Title: Glu-Gly-Asn-Val

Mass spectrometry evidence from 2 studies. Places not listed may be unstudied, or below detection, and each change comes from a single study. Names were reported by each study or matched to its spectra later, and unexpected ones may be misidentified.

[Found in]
blood serum (Homo sapiens) [1 study]
blood serum (Homo sapiens with Plasmodium falciparum) [1 study]
blood plasma (Homo sapiens) [1 study]